Title: Tars1 (Threonine--tRNA ligase 1, cytoplasmic) in Mus musculus (entries 1 to 237 of 474)

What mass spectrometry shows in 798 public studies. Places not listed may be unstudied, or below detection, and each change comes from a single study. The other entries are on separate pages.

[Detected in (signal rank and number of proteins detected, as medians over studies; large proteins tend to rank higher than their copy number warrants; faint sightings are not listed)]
  NSC-34 cells	#45 of 6300 (1 study)
  lung fibroblasts	#140 of 7100 (1 study)
  ML-1 cells	#150 of 7000 (1 study)
  fibroblasts	#190 of 6400 (2 studies, 170 to 210)
  LLC cells	#190 of 5500 (1 study)
  Th2 cells	#230 of 7200 (2 studies, 130 to 330)
  TtT/GF cells	#120 of 2000 (1 study)
  B16 cells	#220 of 5600 (1 study)
  skin fibroblasts	#220 of 5400 (1 study)
  lymph node T cells	#260 of 7000 (1 study)
  B16-F10 cells	#270 of 7400 (1 study)
  N9 microglia	#260 of 6300 (1 study)
  embryo head	#290 of 7400 (1 study)
  spinal cord neural stem cells	#260 of 5400 (1 study)
  spinal cord macrophages	#350 of 8400 (1 study)
  E0771 cells	#310 of 6000 (1 study)
  iKras PDAC cells	#300 of 5100 (1 study)
  sublingual gland	#260 of 3900 (1 study)
  pancreas	#360 of 7000 (3 studies, 150 to 460)
  Hepa 1-6 cells	#390 of 7800 (1 study)
  NCU10K cells	#270 of 3600 (1 study)
  proximal colon	#350 of 5900 (1 study)
  gastruloids	#320 of 5000 (1 study)
  cortical astrocytes	#370 of 6500 (1 study)
  hepatocellular carcinoma tumor	#150 of 1100 (1 study)
  submandibular gland	#300 of 3900 (1 study)
  MPC3 cells	#250 of 2500 (1 study)
  LM3 cells	#370 of 5800 (1 study)
  mIMCD-3 cells	#360 of 5100 (2 studies, 340 to 380)
  neocortex	#380 of 5100 (1 study)
  C2C12 cells	#420 of 6100 (2 studies, 260 to 570)
  Ba/F3 cells	#380 of 4900 (3 studies, 340 to 510)
  somites	#470 of 7500 (1 study)
  MutuDC cells	#430 of 6400 (1 study)
  distal colon	#420 of 6000 (1 study)
  lung adenocarcinoma cells	#400 of 5500 (1 study)
  reprogrammed hepatocytes	#340 of 3800 (1 study)
  CLU177 cells	#360 of 4100 (1 study)
  anterior presomitic mesoderm	#490 of 7500 (1 study)
  C2C12 myoblasts	#240 of 1700 (1 study)
  muscle satellite cells	#300 of 2700 (1 study)
  activated B cells	#510 of 7800 (2 studies, 430 to 580)
  spermatocytes	#490 of 7000 (1 study)
  Paneth cells (Mus musculus with Salmonella enterica)	#400 of 4600 (1 study)
  MH22a cells	#470 of 6300 (1 study)
  activated splenocytes	#420 of 5000 (1 study)
  lymph node fibroblastic reticular cells	#310 of 2800 (1 study)
  pericytes	#420 of 5000 (1 study)
  blood progenitor cells	#540 of 8300 (1 study)
  peripheral nerve	#330 of 2900 (1 study)
  pancreatic cancer organoids	#430 of 5100 (1 study)
  KPK cells	#370 of 3700 (1 study)
  CT26 cells	#280 of 2100 (1 study)
  BV-2 cells	#480 of 6000 (5 studies, 460 to 590)
  T-cell blasts	#410 of 4100 (1 study)
  RAW264.7 cells (Mus musculus with Streptococcus suis)	#340 of 2800 (1 study)
  mast cells	#510 of 6600 (1 study)
  Paneth cells	#430 of 4600 (1 study)
  reticulocytes	#280 of 2000 (1 study)
  cytotoxic T cells	#520 of 6600 (5 studies, 380 to 620)
  posterior presomitic mesoderm	#560 of 7400 (1 study)
  NIH-3T3 cells	#430 of 4300 (9 studies, middle half 310 to 540)
  lacrimal gland	#250 of 1500 (1 study)
  embryonic fibroblasts	#470 of 4800 (26 studies, middle half 250 to 760)
  colon (Mus musculus with Citrobacter rodentium)	#480 of 4700 (1 study)
  embryonic stem cells	#510 of 4900 (26 studies, middle half 290 to 580)
  colon epithelial cells	#560 of 5800 (4 studies, 430 to 1100)
  spermatogonia	#570 of 5900 (2 studies, 480 to 660)
  diaphragm	#590 of 6100 (1 study)
  lung tumor-derived cells	#320 of 1800 (1 study)
  neuroblastoma tumor	#680 of 8200 (2 studies, 560 to 810)
  spinal cord stem cell cultures	#530 of 4900 (1 study)
  MEF cells	#540 of 5100 (1 study)
  bEnd.3 cells	#560 of 5300 (2 studies, 510 to 600)
  tenocytes	#600 of 6200 (1 study)
  AML12 cells	#490 of 4100 (3 studies, 430 to 530)
  pancreatic islets	#580 of 5700 (6 studies, 460 to 950)
  IMG microglial cells	#680 of 7700 (2 studies, 610 to 760)
  small cell lung cancer cells	#590 of 5700 (1 study)
  immortalized macrophages	#460 of 3400 (2 studies, 300 to 620)
  hepatocytes	#490 of 3900 (5 studies, 370 to 3400)
  blood myeloid cells	#610 of 6000 (1 study)
  RIL-175 cells	#340 of 1900 (1 study)
  Hoxb8-FL cells	#410 of 2600 (1 study)
  small intestine	#570 of 5200 (3 studies, 400 to 750)
  RAW264.7 cells	#580 of 5300 (3 studies, 300 to 640)
  pluripotent stem cells	#670 of 7000 (1 study)
  kidney medullary cells	#520 of 4200 (1 study)
  activated CD4+ T cells	#550 of 4600 (2 studies, 250 to 850)
  AML cells	#600 of 5600 (1 study)
  thalamus	#760 of 8800 (1 study)
  liver	#550 of 4500 (90 studies, middle half 330 to 730)
  natural killer cells	#550 of 4600 (2 studies, 540 to 560)
  CGR8 cells	#640 of 6000 (1 study)
  cortical projection neurons	#310 of 1400 (1 study)
  retinal progenitor cells	#570 of 4700 (1 study)
  blood basophils	#510 of 3700 (1 study)
  T cells	#660 of 6100 (3 studies, 660 to 800)
  CD8+ T cells	#680 of 6500 (15 studies, middle half 490 to 1100)
  J774A.1 cells	#480 of 3200 (2 studies, 170 to 790)
  large intestine	#740 of 7300 (1 study)
  neural progenitor cells	#600 of 4600 (2 studies, 440 to 750)
  3T3-L1 adipocytes	#480 of 3000 (1 study)
  intestinal organoids	#610 of 4600 (3 studies, 340 to 900)
  calvarial osteoblasts	#630 of 4800 (1 study)
  jejunum	#610 of 4500 (4 studies, 430 to 910)
  head	#700 of 5800 (1 study)
  glomeruli	#910 of 9700 (1 study)
  MIN6 cells	#690 of 5600 (2 studies, 630 to 750)
  ileum	#570 of 3800 (2 studies, 420 to 720)
  embryo	#680 of 5400 (2 studies, 430 to 930)
  liver sinusoidal endothelial cells	#750 of 6500 (1 study)
  bone marrow inflammatory monocytes	#780 of 6700 (1 study)
  leukemia stem cells	#750 of 6100 (2 studies, 630 to 870)
  hepatoma cells	#890 of 8600 (1 study)
  cortical neurons (Mus musculus with West Nile virus)	#670 of 4800 (1 study)
  BMA3.1A7 cells	#720 of 5500 (1 study)
  bone marrow pro/pre-B cells	#630 of 4200 (1 study)
  thymus	#860 of 7800 (3 studies, 490 to 880)
  colon	#580 of 3400 (11 studies, middle half 540 to 690)
  dorsal root ganglion	#900 of 7900 (3 studies, 560 to 1100)
  nucleus accumbens	#740 of 5400 (1 study)
  muscle stem cells	#780 of 5900 (2 studies, 160 to 1400)
  nucleus pulposus	#670 of 4300 (1 study)
  cortical neurons	#740 of 5200 (8 studies, middle half 640 to 1000)
  ear dermis	#460 of 2000 (1 study)
  Neuro-2a cells	#750 of 5200 (4 studies, 560 to 1100)
  embryonic cerebral cortex	#810 of 6200 (2 studies, 810 to 820)
  J774A.1 cells (Mus musculus with Mycobacterium smegmatis)	#220 of 430 (1 study)
  spleen	#850 of 6600 (11 studies, middle half 780 to 970)
  intestine	#820 of 6000 (4 studies, 340 to 2400)
  neural retina	#840 of 6200 (2 studies, 650 to 1000)
  lens	#590 of 3100 (2 studies, 470 to 720)
  paw skin	#900 of 6900 (2 studies, 750 to 1000)
  podocytes	#810 of 5500 (2 studies, 620 to 1000)
  Pfa1 cells	#700 of 4100 (1 study)
  osteoclasts	#650 of 3400 (1 study)
  cultured hippocampal neurons	#750 of 4400 (1 study)
  back skin dermis	#490 of 1900 (1 study)
  lung tumor	#800 of 5000 (2 studies, 790 to 820)
  cortical cultures (Mus musculus with Human alphaherpesvirus 1)	#730 of 4100 (1 study)
  forebrain	#990 of 7600 (1 study)
  CD4+ T cells	#930 of 6600 (8 studies, middle half 790 to 970)
  immortalized bone marrow-derived macrophages	#760 of 4400 (5 studies, 430 to 1500)
  spleen T cells	#670 of 3300 (1 study)
  forepaw	#690 of 3500 (1 study)
  midbrain	#840 of 5100 (1 study)
  primary myoblasts	#840 of 5000 (2 studies, 660 to 1000)
  Hoxb8 progenitor cells	#820 of 4800 (1 study)
  preosteoclasts	#880 of 5600 (1 study)
  pancreatic cancer cells	#1000 of 7100 (1 study)
  late 2-cell embryo	#860 of 5200 (2 studies, 760 to 950)
  lineage-negative bone marrow cells	#750 of 4000 (1 study)
  naive CD8+ T cells	#820 of 4700 (2 studies, 740 to 910)
  spleen B cells	#930 of 5900 (2 studies, 830 to 1000)
  mini-oocytes	#950 of 6000 (1 study)
  C2C12 myotubes	#740 of 3700 (4 studies, 520 to 1000)
  B cells	#950 of 6000 (3 studies, 660 to 990)
  stomach	#1100 of 7700 (3 studies, 830 to 1300)
  Th17 cells	#850 of 4600 (2 studies, 640 to 1100)
  neural stem cells	#750 of 3600 (4 studies, 640 to 860)
  blastocyst	#830 of 4300 (4 studies, 600 to 1100)
  back skin	#760 of 3600 (1 study)
  colonic mucus	#500 of 1500 (1 study)
  cecum	#850 of 4200 (1 study)
  naive CD4+ T cells	#770 of 3500 (4 studies, 520 to 930)
  preMegE bone marrow progenitors	#860 of 4200 (1 study)
  thoracic aorta	#1200 of 7900 (1 study)
  rectus femoris muscle	#690 of 2700 (1 study)
  late 1-cell embryo	#970 of 5200 (2 studies, 840 to 1100)
  preCFU-E bone marrow progenitors	#900 of 4400 (1 study)
  cortical cultures	#880 of 4200 (1 study)
  peritoneal exudate cells	#940 of 4700 (1 study)
  pulmonary artery smooth muscle cells	#650 of 2200 (1 study)
  cardiac endothelial cells	#650 of 2100 (1 study)
  lung	#1100 of 5800 (17 studies, middle half 750 to 1400)
  liver endothelial cells	#900 of 4100 (1 study)
  MII oocytes	#1000 of 5200 (3 studies, 850 to 1100)
  activated T cells	#670 of 2300 (1 study)
  Pfa1 embryonic fibroblasts	#620 of 1900 (1 study)
  forebrain excitatory neurons	#980 of 4700 (1 study)
  retina	#790 of 3100 (15 studies, middle half 580 to 1000)
  oocytes	#860 of 3600 (5 studies, 510 to 1300)
  hippocampal CA pyramidal cell layer	#890 of 3800 (1 study)
  cardiomyocytes	#1100 of 5800 (2 studies, 890 to 1300)
  hippocampal neurons	#1200 of 7300 (2 studies, 880 to 1600)
  peritoneal mast cells	#1000 of 4700 (1 study)
  intestinal epithelial cells	#1300 of 7300 (1 study)
  γδT17 cells	#1200 of 6100 (1 study)
  right atrium	#1100 of 5500 (2 studies, 1100 to 1200)
  saliva	#790 of 2700 (1 study)
  hematopoietic progenitor cells	#1200 of 6600 (1 study)
  epididymal white adipose tissue	#1100 of 4800 (3 studies, 650 to 1900)
  muscle	#710 of 2200 (2 studies, 510 to 910)
  microglia	#1100 of 5600 (10 studies, middle half 620 to 1700)
  sciatic nerve	#1100 of 5500 (6 studies, 240 to 2100)
  dendritic cells	#360 of 560 (1 study)
  tear fluid	#560 of 1300 (2 studies, 550 to 570)
  triceps brachii muscle	#700 of 2000 (1 study)
  ovary	#1300 of 6900 (2 studies, 1000 to 1600)
  tail tendon	#760 of 2300 (1 study)
  mammary tumor cells	#830 of 2800 (2 studies, 280 to 1400)
  cultured microglia	#1300 of 7000 (1 study)
  bone marrow neutrophils	#1000 of 4000 (3 studies, 970 to 1500)
  skin	#810 of 2600 (4 studies, 690 to 940)
  left atrium	#1200 of 5300 (2 studies, 1100 to 1200)
  prostate	#890 of 3100 (2 studies, 800 to 970)
  pre-B cells	#880 of 3000 (2 studies, 310 to 1400)
  Y1 cells	#930 of 3400 (1 study)
  gonadal adipose tissue	#1300 of 6400 (1 study)
  round spermatids	#1300 of 6100 (2 studies, 800 to 1700)
  alveolar type 2 cells	#990 of 3700 (1 study)
  lung neutrophils	#1000 of 4000 (2 studies, 780 to 1300)
  alveolar macrophages	#1000 of 4000 (1 study)
  subcutaneous white adipose tissue	#1300 of 6100 (3 studies, 810 to 2000)
  primary hepatocytes	#1200 of 4900 (2 studies, 540 to 1800)
  corpus callosum	#1200 of 5100 (2 studies, 1000 to 1400)
  lens fiber cells	#810 of 2300 (1 study)
  bone marrow monocytes	#1100 of 4100 (1 study)
  cardiac outflow tract	#1300 of 6200 (1 study)
  prefrontal cortex	#1300 of 5600 (4 studies, 980 to 1600)
  cortico-hippocampal neurons	#1100 of 3800 (1 study)
  testis	#1300 of 5900 (7 studies, 920 to 2000)
  induced regulatory T cells	#1100 of 3800 (1 study)
  brain	#1200 of 5000 (42 studies, middle half 920 to 1500)
  colon secretory progenitor cells	#580 of 1100 (1 study)
  cortical thymic epithelial cells	#950 of 2900 (1 study)
  heart left ventricle	#1100 of 4200 (5 studies, 390 to 1500)
  aortic arch	#780 of 1900 (2 studies, 560 to 990)
  KP-1 cells	#1100 of 3600 (1 study)
  Hoxb8-derived macrophages	#1300 of 5100 (2 studies, 1100 to 1400)
  8-cell embryo	#880 of 2400 (3 studies, 730 to 920)
  LSK hematopoietic stem and progenitor cells	#710 of 1500 (1 study)
  quadriceps muscle	#1000 of 3100 (3 studies, 660 to 1800)
  morula	#1100 of 3300 (3 studies, 970 to 1200)
  subcutaneous adipose tissue	#1500 of 6200 (2 studies, 1400 to 1500)
  olfactory bulb	#1300 of 4800 (2 studies, 1000 to 1600)